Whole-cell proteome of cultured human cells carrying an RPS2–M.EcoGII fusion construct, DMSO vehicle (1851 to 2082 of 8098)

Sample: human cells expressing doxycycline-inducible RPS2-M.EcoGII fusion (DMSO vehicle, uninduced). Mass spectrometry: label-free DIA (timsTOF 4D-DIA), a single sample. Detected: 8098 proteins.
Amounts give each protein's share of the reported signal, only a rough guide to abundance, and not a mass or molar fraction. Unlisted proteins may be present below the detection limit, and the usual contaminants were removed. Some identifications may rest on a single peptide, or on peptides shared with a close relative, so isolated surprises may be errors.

{"gene": "WDR82", "protein id": "Q6UXN9", "name": "WD repeat-containing protein 82", "share (ppm)": 92}
{"gene": "WDR18", "protein id": "Q9BV38", "name": "WD repeat-containing protein 18", "share (ppm)": 92}
{"gene": "RAB3GAP2", "protein id": "Q9H2M9", "name": "Rab3 GTPase-activating protein non-catalytic subunit", "share (ppm)": 92}
{"gene": "FAH", "protein id": "P16930", "name": "Fumarylacetoacetase", "share (ppm)": 92}
{"gene": "HSPA2", "protein id": "P54652", "name": "Heat shock-related 70 kDa protein 2", "share (ppm)": 91}
{"gene": "USP47", "protein id": "Q96K76", "name": "Ubiquitin carboxyl-terminal hydrolase 47", "share (ppm)": 91}
{"gene": "RRP15", "protein id": "Q9Y3B9", "name": "RRP15-like protein", "share (ppm)": 91}
{"gene": "MIPEP", "protein id": "Q99797", "name": "Mitochondrial intermediate peptidase", "share (ppm)": 91}
{"gene": "NECAP2", "protein id": "Q9NVZ3", "name": "Adaptin ear-binding coat-associated protein 2", "share (ppm)": 91}
{"gene": "RTN3", "protein id": "O95197", "name": "Reticulon-3", "share (ppm)": 91}
{"gene": "CDC20", "protein id": "Q12834", "name": "Cell division cycle protein 20 homolog", "share (ppm)": 91}
{"gene": "GRB2", "protein id": "P62993", "name": "Growth factor receptor-bound protein 2", "share (ppm)": 91}
{"gene": "PMPCA", "protein id": "Q10713", "name": "Mitochondrial-processing peptidase subunit alpha", "share (ppm)": 91}
{"gene": "EED", "protein id": "O75530", "name": "Polycomb protein EED", "share (ppm)": 91}
{"gene": "KPNA1", "protein id": "P52294", "name": "Importin subunit alpha-5", "share (ppm)": 91}
{"gene": "RBBP5", "protein id": "Q15291", "name": "Retinoblastoma-binding protein 5", "share (ppm)": 90}
{"gene": "ARMC1", "protein id": "Q9NVT9", "name": "Armadillo repeat-containing protein 1", "share (ppm)": 90}
{"gene": "TMEM65", "protein id": "Q6PI78", "name": "Transmembrane protein 65", "share (ppm)": 90}
{"gene": "BANF1", "protein id": "O75531", "name": "Barrier-to-autointegration factor", "share (ppm)": 90}
{"gene": "CCDC12", "protein id": "Q8WUD4", "name": "Coiled-coil domain-containing protein 12", "share (ppm)": 90}
{"gene": "GSK3B", "protein id": "P49841", "name": "Glycogen synthase kinase-3 beta", "share (ppm)": 90}
{"gene": "NADK2", "protein id": "Q4G0N4", "name": "NAD kinase 2, mitochondrial", "share (ppm)": 90}
{"gene": "TEX264", "protein id": "Q9Y6I9", "name": "Testis-expressed protein 264", "share (ppm)": 90}
{"gene": "PMVK", "protein id": "Q15126", "name": "Phosphomevalonate kinase", "share (ppm)": 90}
{"gene": "AP3M1", "protein id": "Q9Y2T2", "name": "AP-3 complex subunit mu-1", "share (ppm)": 90}
{"gene": "GOPC", "protein id": "Q9HD26", "name": "Golgi-associated PDZ and coiled-coil motif-containing protein", "share (ppm)": 90}
{"gene": "ACADVL", "protein id": "P49748", "name": "Very long-chain specific acyl-CoA dehydrogenase, mitochondrial", "share (ppm)": 89}
{"gene": "CSNK2A3/CSNK2A1", "protein id": "Q8NEV1", "name": "Casein kinase II subunit alpha 3", "share (ppm)": 89}
{"gene": "C1orf122", "protein id": "Q6ZSJ8", "name": "Uncharacterized protein C1orf122", "share (ppm)": 89}
{"gene": "TMCO1", "protein id": "Q9UM00", "name": "Calcium load-activated calcium channel", "share (ppm)": 89}
{"gene": "ARMC6", "protein id": "Q6NXE6", "name": "Armadillo repeat-containing protein 6", "share (ppm)": 89}
{"gene": "ATPAF1", "protein id": "Q5TC12", "name": "ATP synthase mitochondrial F1 complex assembly factor 1", "share (ppm)": 89}
{"gene": "GNPNAT1", "protein id": "Q96EK6", "name": "Glucosamine 6-phosphate N-acetyltransferase", "share (ppm)": 89}
{"gene": "DHX38", "protein id": "Q92620", "name": "Pre-mRNA-splicing factor ATP-dependent RNA helicase PRP16", "share (ppm)": 89}
{"gene": "ACSL4", "protein id": "O60488", "name": "Long-chain-fatty-acid--CoA ligase 4", "share (ppm)": 89}
{"gene": "ROCK1", "protein id": "Q13464", "name": "Rho-associated protein kinase 1", "share (ppm)": 89}
{"gene": "OSBP", "protein id": "P22059", "name": "Oxysterol-binding protein 1", "share (ppm)": 89}
{"gene": "GLA", "protein id": "P06280", "name": "Alpha-galactosidase A", "share (ppm)": 89}
{"gene": "GPAA1", "protein id": "O43292", "name": "GPI-anchor transamidase component GPAA1", "share (ppm)": 89}
{"gene": "OTUD6B", "protein id": "Q8N6M0", "name": "Deubiquitinase OTUD6B", "share (ppm)": 89}
{"gene": "LONP1", "protein id": "P36776", "name": "Lon protease homolog, mitochondrial", "share (ppm)": 89}
{"gene": "PRRC2B", "protein id": "Q5JSZ5", "name": "Protein PRRC2B", "share (ppm)": 89}
{"gene": "PDCD6", "protein id": "O75340", "name": "Programmed cell death protein 6", "share (ppm)": 89}
{"gene": "CWF19L1", "protein id": "Q69YN2", "name": "CWF19-like protein 1", "share (ppm)": 89}
{"gene": "DERL1", "protein id": "Q9BUN8", "name": "Derlin-1", "share (ppm)": 89}
{"gene": "SEC16A", "protein id": "O15027", "name": "Protein transport protein Sec16A", "share (ppm)": 89}
{"gene": "MRPS27", "protein id": "Q92552", "name": "Small ribosomal subunit protein mS27", "share (ppm)": 89}
{"gene": "SAP18", "protein id": "O00422", "name": "Histone deacetylase complex subunit SAP18", "share (ppm)": 89}
{"gene": "CD2AP", "protein id": "Q9Y5K6", "name": "CD2-associated protein", "share (ppm)": 89}
{"gene": "LAMTOR2", "protein id": "Q9Y2Q5", "name": "Ragulator complex protein LAMTOR2", "share (ppm)": 89}
{"gene": "MYG1", "protein id": "Q9HB07", "name": "MYG1 exonuclease", "share (ppm)": 89}
{"gene": "DBNL", "protein id": "Q9UJU6", "name": "Drebrin-like protein", "share (ppm)": 88}
{"gene": "BUD23", "protein id": "O43709", "name": "18S rRNA (guanine-N(7))-methyltransferase", "share (ppm)": 88}
{"gene": "TXLNG", "protein id": "Q9NUQ3", "name": "Gamma-taxilin", "share (ppm)": 88}
{"gene": "OGFOD1", "protein id": "Q8N543", "name": "Prolyl 3-hydroxylase OGFOD1", "share (ppm)": 88}
{"gene": "WDR26", "protein id": "Q9H7D7", "name": "WD repeat-containing protein 26", "share (ppm)": 88}
{"gene": "TFIP11", "protein id": "Q9UBB9", "name": "Tuftelin-interacting protein 11", "share (ppm)": 88}
{"gene": "HACL1", "protein id": "Q9UJ83", "name": "2-hydroxyacyl-CoA lyase 1", "share (ppm)": 88}
{"gene": "IMP3", "protein id": "Q9NV31", "name": "U3 small nucleolar ribonucleoprotein protein IMP3", "share (ppm)": 88}
{"gene": "MRPS15", "protein id": "P82914", "name": "Small ribosomal subunit protein uS15m", "share (ppm)": 88}
{"gene": "PRAF2", "protein id": "O60831", "name": "PRA1 family protein 2", "share (ppm)": 88}
{"gene": "SERPINB7", "protein id": "O75635", "name": "Serpin B7", "share (ppm)": 88}
{"gene": "AFG2A", "protein id": "Q8NB90", "name": "ATPase family gene 2 protein homolog A", "share (ppm)": 88}
{"gene": "EHD3/EHD4", "protein id": "Q9NZN3", "name": "EH domain-containing protein 3", "share (ppm)": 88}
{"gene": "NHERF1", "protein id": "O14745", "name": "Na(+)/H(+) exchange regulatory cofactor NHE-RF1", "share (ppm)": 88}
{"gene": "PLEC", "protein id": "Q15149", "name": "Plectin", "share (ppm)": 88}
{"gene": "PAK1", "protein id": "Q13153", "name": "Serine/threonine-protein kinase PAK 1", "share (ppm)": 88}
{"gene": "ARF6", "protein id": "P62330", "name": "ADP-ribosylation factor 6", "share (ppm)": 88}
{"gene": "NT5C3B", "protein id": "Q969T7", "name": "7-methylguanosine phosphate-specific 5'-nucleotidase", "share (ppm)": 88}
{"gene": "NLN", "protein id": "Q9BYT8", "name": "Neurolysin, mitochondrial", "share (ppm)": 88}
{"gene": "RPIA", "protein id": "P49247", "name": "Ribose-5-phosphate isomerase", "share (ppm)": 88}
{"gene": "NUP58", "protein id": "Q9BVL2", "name": "Nucleoporin p58/p45", "share (ppm)": 87}
{"gene": "ALKBH5", "protein id": "Q6P6C2", "name": "RNA demethylase ALKBH5", "share (ppm)": 87}
{"gene": "BCAT2", "protein id": "O15382", "name": "Branched-chain-amino-acid aminotransferase, mitochondrial", "share (ppm)": 87}
{"gene": "LETM1", "protein id": "O95202", "name": "Mitochondrial proton/calcium exchanger protein", "share (ppm)": 87}
{"gene": "ATP6AP2", "protein id": "O75787", "name": "Renin receptor", "share (ppm)": 87}
{"gene": "ZMYM4", "protein id": "Q5VZL5", "name": "Zinc finger MYM-type protein 4", "share (ppm)": 87}
{"gene": "THYN1", "protein id": "Q9P016", "name": "Thymocyte nuclear protein 1", "share (ppm)": 87}
{"gene": "PIP5K1A/PIP5K1C/PIPSL", "protein id": "Q99755", "name": "Phosphatidylinositol 4-phosphate 5-kinase type-1 alpha", "share (ppm)": 87}
{"gene": "THOP1", "protein id": "P52888", "name": "Thimet oligopeptidase", "share (ppm)": 87}
{"gene": "NIPBL", "protein id": "Q6KC79", "name": "Nipped-B-like protein", "share (ppm)": 87}
{"gene": "POLR3A", "protein id": "O14802", "name": "DNA-directed RNA polymerase III subunit RPC1", "share (ppm)": 87}
{"gene": "WDR3", "protein id": "Q9UNX4", "name": "WD repeat-containing protein 3", "share (ppm)": 87}
{"gene": "YLPM1", "protein id": "P49750", "name": "YLP motif-containing protein 1", "share (ppm)": 87}
{"gene": "RNF40", "protein id": "O75150", "name": "E3 ubiquitin-protein ligase BRE1B", "share (ppm)": 87}
{"gene": "GHITM", "protein id": "Q9H3K2", "name": "Growth hormone-inducible transmembrane protein", "share (ppm)": 87}
{"gene": "CHLSN", "protein id": "Q9BRJ6", "name": "Protein cholesin", "share (ppm)": 87}
{"gene": "SELENBP1", "protein id": "Q13228", "name": "Methanethiol oxidase", "share (ppm)": 87}
{"gene": "TBC1D13", "protein id": "Q9NVG8", "name": "TBC1 domain family member 13", "share (ppm)": 87}
{"gene": "UBR4", "protein id": "Q5T4S7", "name": "E3 ubiquitin-protein ligase UBR4", "share (ppm)": 86}
{"gene": "UTP6", "protein id": "Q9NYH9", "name": "U3 small nucleolar RNA-associated protein 6 homolog", "share (ppm)": 86}
{"gene": "SEC24C", "protein id": "P53992", "name": "Protein transport protein Sec24C", "share (ppm)": 86}
{"gene": "CSNK1E/CSNK1D", "protein id": "P49674", "name": "Casein kinase I isoform epsilon", "share (ppm)": 86}
{"gene": "MORF4L2", "protein id": "Q15014", "name": "Mortality factor 4-like protein 2", "share (ppm)": 86}
{"gene": "TRIM33", "protein id": "Q9UPN9", "name": "E3 ubiquitin-protein ligase TRIM33", "share (ppm)": 86}
{"gene": "CALU", "protein id": "O43852", "name": "Calumenin", "share (ppm)": 86}
{"gene": "ORC6", "protein id": "Q9Y5N6", "name": "Origin recognition complex subunit 6", "share (ppm)": 86}
{"gene": "MRPL11", "protein id": "Q9Y3B7", "name": "Large ribosomal subunit protein uL11m", "share (ppm)": 86}
{"gene": "PTGFRN", "protein id": "Q9P2B2", "name": "Prostaglandin F2 receptor negative regulator", "share (ppm)": 86}
{"gene": "STMN2", "protein id": "Q93045", "name": "Stathmin-2", "share (ppm)": 86}
{"gene": "ZNF638", "protein id": "Q14966", "name": "Zinc finger protein 638", "share (ppm)": 86}
{"gene": "FLII", "protein id": "Q13045", "name": "Protein flightless-1 homolog", "share (ppm)": 86}
{"gene": "RRP36", "protein id": "Q96EU6", "name": "Ribosomal RNA processing protein 36 homolog", "share (ppm)": 86}
{"gene": "TRA2A", "protein id": "Q13595", "name": "Transformer-2 protein homolog alpha", "share (ppm)": 86}
{"gene": "LIG3", "protein id": "P49916", "name": "DNA ligase 3", "share (ppm)": 85}
{"gene": "PTBP3", "protein id": "O95758", "name": "Polypyrimidine tract-binding protein 3", "share (ppm)": 85}
{"gene": "WDHD1", "protein id": "O75717", "name": "WD repeat and HMG-box DNA-binding protein 1", "share (ppm)": 85}
{"gene": "SPRYD7", "protein id": "Q5W111", "name": "SPRY domain-containing protein 7", "share (ppm)": 85}
{"gene": "PVR", "protein id": "P15151", "name": "Poliovirus receptor", "share (ppm)": 85}
{"gene": "USP11", "protein id": "P51784", "name": "Ubiquitin carboxyl-terminal hydrolase 11", "share (ppm)": 85}
{"gene": "C19orf53", "protein id": "Q9UNZ5", "name": "Leydig cell tumor 10 kDa protein homolog", "share (ppm)": 85}
{"gene": "ACADSB", "protein id": "P45954", "name": "Short/branched chain specific acyl-CoA dehydrogenase, mitochondrial", "share (ppm)": 85}
{"gene": "NUMBL", "protein id": "Q9Y6R0", "name": "Numb-like protein", "share (ppm)": 85}
{"gene": "FLAD1", "protein id": "Q8NFF5", "name": "FAD synthase", "share (ppm)": 85}
{"gene": "TOMM7", "protein id": "Q9P0U1", "name": "Mitochondrial import receptor subunit TOM7 homolog", "share (ppm)": 85}
{"gene": "CARHSP1", "protein id": "Q9Y2V2", "name": "Calcium-regulated heat-stable protein 1", "share (ppm)": 85}
{"gene": "BRD2", "protein id": "P25440", "name": "Bromodomain-containing protein 2", "share (ppm)": 85}
{"gene": "MACROH2A2", "protein id": "Q9P0M6", "name": "Core histone macro-H2A.2", "share (ppm)": 85}
{"gene": "TMEM214", "protein id": "Q6NUQ4", "name": "Transmembrane protein 214", "share (ppm)": 85}
{"gene": "MRPL9", "protein id": "Q9BYD2", "name": "Large ribosomal subunit protein bL9m", "share (ppm)": 85}
{"gene": "ATP6V1C1", "protein id": "P21283", "name": "V-type proton ATPase subunit C 1", "share (ppm)": 85}
{"gene": "MFAP1", "protein id": "P55081", "name": "Microfibrillar-associated protein 1", "share (ppm)": 85}
{"gene": "TRIP12", "protein id": "Q14669", "name": "E3 ubiquitin-protein ligase TRIP12", "share (ppm)": 85}
{"gene": "SART1", "protein id": "O43290", "name": "U4/U6.U5 tri-snRNP-associated protein 1", "share (ppm)": 85}
{"gene": "MARK3", "protein id": "P27448", "name": "MAP/microtubule affinity-regulating kinase 3", "share (ppm)": 85}
{"gene": "SNRPF", "protein id": "P62306", "name": "Small nuclear ribonucleoprotein F", "share (ppm)": 85}
{"gene": "PRRC1", "protein id": "Q96M27", "name": "Protein PRRC1", "share (ppm)": 85}
{"gene": "TMX4", "protein id": "Q9H1E5", "name": "Thioredoxin-related transmembrane protein 4", "share (ppm)": 84}
{"gene": "OGDH", "protein id": "Q02218", "name": "2-oxoglutarate dehydrogenase complex component E1", "share (ppm)": 84}
{"gene": "PAK4", "protein id": "O96013", "name": "Serine/threonine-protein kinase PAK 4", "share (ppm)": 84}
{"gene": "TRMT10C", "protein id": "Q7L0Y3", "name": "tRNA methyltransferase 10 homolog C", "share (ppm)": 84}
{"gene": "DDTL/DDT", "protein id": "A6NHG4", "name": "D-dopachrome decarboxylase-like protein", "share (ppm)": 84}
{"gene": "MINK1/MAP4K4/TNIK", "protein id": "Q8N4C8", "name": "Misshapen-like kinase 1", "share (ppm)": 84}
{"gene": "CFDP1", "protein id": "Q9UEE9", "name": "Craniofacial development protein 1", "share (ppm)": 84}
{"gene": "HGS", "protein id": "O14964", "name": "Hepatocyte growth factor-regulated tyrosine kinase substrate", "share (ppm)": 84}
{"gene": "FAM98A", "protein id": "Q8NCA5", "name": "Protein FAM98A", "share (ppm)": 84}
{"gene": "ALG6", "protein id": "Q9Y672", "name": "Dolichyl pyrophosphate Man9GlcNAc2 alpha-1,3-glucosyltransferase", "share (ppm)": 84}
{"gene": "HSPBP1", "protein id": "Q9NZL4", "name": "Hsp70-binding protein 1", "share (ppm)": 84}
{"gene": "EPM2A", "protein id": "B3EWF7", "name": "Laforin, isoform 9", "share (ppm)": 84}
{"gene": "UHRF1", "protein id": "Q96T88", "name": "E3 ubiquitin-protein ligase UHRF1", "share (ppm)": 84}
{"gene": "SLC30A7", "protein id": "Q8NEW0", "name": "Zinc transporter 7", "share (ppm)": 84}
{"gene": "FUNDC2", "protein id": "Q9BWH2", "name": "FUN14 domain-containing protein 2", "share (ppm)": 84}
{"gene": "MRPS9", "protein id": "P82933", "name": "Small ribosomal subunit protein uS9m", "share (ppm)": 84}
{"gene": "MAP2K7", "protein id": "O14733", "name": "Dual specificity mitogen-activated protein kinase kinase 7", "share (ppm)": 84}
{"gene": "TRMT2A", "protein id": "Q8IZ69", "name": "tRNA (uracil-5-)-methyltransferase homolog A", "share (ppm)": 84}
{"gene": "DDX24", "protein id": "Q9GZR7", "name": "ATP-dependent RNA helicase DDX24", "share (ppm)": 84}
{"gene": "AAMP", "protein id": "Q13685", "name": "Angio-associated migratory cell protein", "share (ppm)": 84}
{"gene": "EIF2B4", "protein id": "Q9UI10", "name": "Translation initiation factor eIF2B subunit delta", "share (ppm)": 84}
{"gene": "SF3A2", "protein id": "Q15428", "name": "Splicing factor 3A subunit 2", "share (ppm)": 84}
{"gene": "CUL2", "protein id": "Q13617", "name": "Cullin-2", "share (ppm)": 83}
{"gene": "CASP7", "protein id": "P55210", "name": "Caspase-7", "share (ppm)": 83}
{"gene": "FOXK2", "protein id": "Q01167", "name": "Forkhead box protein K2", "share (ppm)": 83}
{"gene": "CCNK", "protein id": "O75909", "name": "Cyclin-K", "share (ppm)": 83}
{"gene": "SEPTIN8", "protein id": "Q92599", "name": "Septin-8", "share (ppm)": 83}
{"gene": "NCAPG", "protein id": "Q9BPX3", "name": "Condensin complex subunit 3", "share (ppm)": 83}
{"gene": "CNOT3", "protein id": "O75175", "name": "CCR4-NOT transcription complex subunit 3", "share (ppm)": 83}
{"gene": "CMAS", "protein id": "Q8NFW8", "name": "N-acylneuraminate cytidylyltransferase", "share (ppm)": 83}
{"gene": "RAB4A", "protein id": "P20338", "name": "Ras-related protein Rab-4A", "share (ppm)": 83}
{"gene": "MRPL58", "protein id": "Q14197", "name": "Large ribosomal subunit protein mL62", "share (ppm)": 82}
{"gene": "SUCLG2", "protein id": "Q96I99", "name": "Succinate--CoA ligase [GDP-forming] subunit beta, mitochondrial", "share (ppm)": 82}
{"gene": "FAM3C", "protein id": "Q92520", "name": "Protein FAM3C", "share (ppm)": 82}
{"gene": "PRIM2", "protein id": "P49643", "name": "DNA primase large subunit", "share (ppm)": 82}
{"gene": "RPA3", "protein id": "P35244", "name": "Replication protein A 14 kDa subunit", "share (ppm)": 82}
{"gene": "SYMPK", "protein id": "Q92797", "name": "Symplekin", "share (ppm)": 82}
{"gene": "ELOB", "protein id": "Q15370", "name": "Elongin-B", "share (ppm)": 82}
{"gene": "RBM15", "protein id": "Q96T37", "name": "RNA-binding protein 15", "share (ppm)": 82}
{"gene": "MRPL13", "protein id": "Q9BYD1", "name": "Large ribosomal subunit protein uL13m", "share (ppm)": 82}
{"gene": "MRPL53", "protein id": "Q96EL3", "name": "Large ribosomal subunit protein mL53", "share (ppm)": 82}
{"gene": "CNOT2", "protein id": "Q9NZN8", "name": "CCR4-NOT transcription complex subunit 2", "share (ppm)": 82}
{"gene": "LPCAT1", "protein id": "Q8NF37", "name": "Lysophosphatidylcholine acyltransferase 1", "share (ppm)": 82}
{"gene": "ARFIP2", "protein id": "P53365", "name": "Arfaptin-2", "share (ppm)": 82}
{"gene": "MKRN2", "protein id": "Q9H000", "name": "E3 ubiquitin-protein ligase makorin-2", "share (ppm)": 82}
{"gene": "M6PR", "protein id": "P20645", "name": "Cation-dependent mannose-6-phosphate receptor", "share (ppm)": 82}
{"gene": "ZC3H11A/ZC3H11B/ZC3H11C", "protein id": "O75152", "name": "Zinc finger CCCH domain-containing protein 11A", "share (ppm)": 82}
{"gene": "XAB2", "protein id": "Q9HCS7", "name": "Pre-mRNA-splicing factor SYF1", "share (ppm)": 82}
{"gene": "THOC3", "protein id": "Q96J01", "name": "THO complex subunit 3", "share (ppm)": 82}
{"gene": "RDH10", "protein id": "Q8IZV5", "name": "Retinol dehydrogenase 10", "share (ppm)": 82}
{"gene": "PRKD3/PRKD2", "protein id": "O94806", "name": "Serine/threonine-protein kinase D3", "share (ppm)": 82}
{"gene": "DNAJC3", "protein id": "Q13217", "name": "DnaJ homolog subfamily C member 3", "share (ppm)": 82}
{"gene": "PUM1", "protein id": "Q14671", "name": "Pumilio homolog 1", "share (ppm)": 81}
{"gene": "CKM", "protein id": "P06732", "name": "Creatine kinase M-type", "share (ppm)": 81}
{"gene": "MRPL21", "protein id": "Q7Z2W9", "name": "Large ribosomal subunit protein bL21m", "share (ppm)": 81}
{"gene": "SPG21", "protein id": "Q9NZD8", "name": "Maspardin", "share (ppm)": 81}
{"gene": "MLEC", "protein id": "Q14165", "name": "Malectin", "share (ppm)": 81}
{"gene": "CKS1B", "protein id": "P61024", "name": "Cyclin-dependent kinases regulatory subunit 1", "share (ppm)": 81}
{"gene": "EIF2B5", "protein id": "Q13144", "name": "Translation initiation factor eIF2B subunit epsilon", "share (ppm)": 81}
{"gene": "TPMT", "protein id": "P51580", "name": "Thiopurine S-methyltransferase", "share (ppm)": 81}
{"gene": "NDUFB7", "protein id": "P17568", "name": "NADH dehydrogenase [ubiquinone] 1 beta subcomplex subunit 7", "share (ppm)": 81}
{"gene": "KIF16B", "protein id": "Q96L93", "name": "Kinesin-like protein KIF16B", "share (ppm)": 81}
{"gene": "RAD23B/RAD23A", "protein id": "P54727", "name": "UV excision repair protein RAD23 homolog B", "share (ppm)": 81}
{"gene": "NT5DC3", "protein id": "Q86UY8", "name": "5'-nucleotidase domain-containing protein 3", "share (ppm)": 81}
{"gene": "SPRYD4", "protein id": "Q8WW59", "name": "SPRY domain-containing protein 4", "share (ppm)": 81}
{"gene": "SEC63", "protein id": "Q9UGP8", "name": "Translocation protein SEC63 homolog", "share (ppm)": 81}
{"gene": "ITGB1", "protein id": "P05556", "name": "Integrin beta-1", "share (ppm)": 81}
{"gene": "STX17", "protein id": "P56962", "name": "Syntaxin-17", "share (ppm)": 81}
{"gene": "NECAP1", "protein id": "Q8NC96", "name": "Adaptin ear-binding coat-associated protein 1", "share (ppm)": 80}
{"gene": "POLD2", "protein id": "P49005", "name": "DNA polymerase delta subunit 2", "share (ppm)": 80}
{"gene": "PBK", "protein id": "Q96KB5", "name": "Lymphokine-activated killer T-cell-originated protein kinase", "share (ppm)": 80}
{"gene": "ALDH2/ALDH1A2", "protein id": "P05091", "name": "Aldehyde dehydrogenase, mitochondrial", "share (ppm)": 80}
{"gene": "KIF2C", "protein id": "Q99661", "name": "Kinesin-like protein KIF2C", "share (ppm)": 80}
{"gene": "SETD3", "protein id": "Q86TU7", "name": "Actin-histidine N-methyltransferase", "share (ppm)": 80}
{"gene": "CDC42", "protein id": "P60953", "name": "Cell division control protein 42 homolog", "share (ppm)": 80}
{"gene": "ECH1", "protein id": "Q13011", "name": "Delta(3,5)-Delta(2,4)-dienoyl-CoA isomerase, mitochondrial", "share (ppm)": 80}
{"gene": "WDR33", "protein id": "Q9C0J8", "name": "pre-mRNA 3' end processing protein WDR33", "share (ppm)": 80}
{"gene": "POGZ", "protein id": "Q7Z3K3", "name": "Pogo transposable element with ZNF domain", "share (ppm)": 80}
{"gene": "P3H1", "protein id": "Q32P28", "name": "Prolyl 3-hydroxylase 1", "share (ppm)": 80}
{"gene": "ARPC1B", "protein id": "O15143", "name": "Actin-related protein 2/3 complex subunit 1B", "share (ppm)": 80}
{"gene": "VPS45", "protein id": "Q9NRW7", "name": "Vacuolar protein sorting-associated protein 45", "share (ppm)": 80}
{"gene": "AGPAT2", "protein id": "O15120", "name": "1-acyl-sn-glycerol-3-phosphate acyltransferase beta", "share (ppm)": 80}
{"gene": "POLR2D", "protein id": "O15514", "name": "DNA-directed RNA polymerase II subunit RPB4", "share (ppm)": 80}
{"gene": "RPAP3", "protein id": "Q9H6T3", "name": "RNA polymerase II-associated protein 3", "share (ppm)": 80}
{"gene": "BNIP1", "protein id": "Q12981", "name": "Vesicle transport protein SEC20", "share (ppm)": 80}
{"gene": "SLC5A6", "protein id": "Q9Y289", "name": "Sodium-dependent multivitamin transporter", "share (ppm)": 80}
{"gene": "SMCHD1", "protein id": "A6NHR9", "name": "Structural maintenance of chromosomes flexible hinge domain-containing protein 1", "share (ppm)": 80}
{"gene": "ATP5MJ", "protein id": "P56378", "name": "ATP synthase F(0) complex subunit j, mitochondrial", "share (ppm)": 80}
{"gene": "UFD1", "protein id": "Q92890", "name": "Ubiquitin recognition factor in ER-associated degradation protein 1", "share (ppm)": 80}
{"gene": "CTH", "protein id": "P32929", "name": "Cystathionine gamma-lyase", "share (ppm)": 80}
{"gene": "IPO8", "protein id": "O15397", "name": "Importin-8", "share (ppm)": 79}
{"gene": "NUP188", "protein id": "Q5SRE5", "name": "Nucleoporin NUP188", "share (ppm)": 79}
{"gene": "ACOT1", "protein id": "Q86TX2", "name": "Acyl-coenzyme A thioesterase 1", "share (ppm)": 79}
{"gene": "VMP1", "protein id": "Q96GC9", "name": "Vacuole membrane protein 1", "share (ppm)": 79}
{"gene": "MARCKSL1", "protein id": "P49006", "name": "MARCKS-related protein", "share (ppm)": 79}
{"gene": "ADSL", "protein id": "P30566", "name": "Adenylosuccinate lyase", "share (ppm)": 79}
{"gene": "P4HA2", "protein id": "O15460", "name": "Prolyl 4-hydroxylase subunit alpha-2", "share (ppm)": 79}
{"gene": "PSMD10", "protein id": "O75832", "name": "26S proteasome non-ATPase regulatory subunit 10", "share (ppm)": 79}
{"gene": "RAB23", "protein id": "Q9ULC3", "name": "Ras-related protein Rab-23", "share (ppm)": 79}
{"gene": "LMAN2L", "protein id": "Q9H0V9", "name": "VIP36-like protein", "share (ppm)": 79}
{"gene": "PRPF40A", "protein id": "O75400", "name": "Pre-mRNA-processing factor 40 homolog A", "share (ppm)": 79}
{"gene": "NPLOC4", "protein id": "Q8TAT6", "name": "Nuclear protein localization protein 4 homolog", "share (ppm)": 79}
{"gene": "GTPBP1", "protein id": "O00178", "name": "GTP-binding protein 1", "share (ppm)": 79}
{"gene": "CD47", "protein id": "Q08722", "name": "Leukocyte surface antigen CD47", "share (ppm)": 79}
{"gene": "FKBP1A", "protein id": "P62942", "name": "Peptidyl-prolyl cis-trans isomerase FKBP1A", "share (ppm)": 79}